Vacuolar fusion protein CCZ1 homolog (CCZ1) in Gallus gallus [Q5ZLN2]

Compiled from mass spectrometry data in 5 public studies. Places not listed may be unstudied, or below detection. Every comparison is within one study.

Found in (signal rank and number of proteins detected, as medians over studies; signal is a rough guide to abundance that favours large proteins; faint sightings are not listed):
  brain [rank 2700 of 6300 (1 study)]
  DF-1 cells (Gallus gallus with Infectious bursal disease virus) [rank 2000 of 2900 (1 study)]
  DT40 cells [rank 3100 of 6100 (1 study)]
  midbrain [rank 3600 of 5800 (1 study)]
  liver [rank 3600 of 5300 (1 study)]